== RHTO_05579 – D-arabinose 1-dehydrogenase, Rhodotorula toruloides ==

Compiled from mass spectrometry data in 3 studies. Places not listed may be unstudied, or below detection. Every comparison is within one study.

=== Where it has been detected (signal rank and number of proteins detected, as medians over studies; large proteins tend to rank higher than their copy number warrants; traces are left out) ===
cultured cells — rank 1300 of 3000 (2 studies)

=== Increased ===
xylose vs glucose as sole carbon source — Rhodotorula toruloides CBS 14 cells grown in batch bioreactor cultures under nitrogen limitation — 7.1-fold (n=3)
adapted strain with 20 mmol/L H2O2 (171 h) vs parental strain without H2O2 (168 h), both in late stationary phase — Rhodotorula toruloides cells grown on xylose in batch bioreactors — 1.6-fold (n=3)
xylose vs glucose as carbon source, exponential phase — Rhodotorula toruloides CCT 7815 cells grown in batch bioreactors in chemically defined mineral medium — 11-fold (n=2)

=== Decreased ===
120 h stationary phase vs 48 h exponential phase — Rhodotorula toruloides cells grown on xylose in batch bioreactors — 1.9-fold (n=3)
168 h late stationary phase vs 48 h exponential phase — Rhodotorula toruloides cells grown on xylose in batch bioreactors — 2.4-fold (n=3)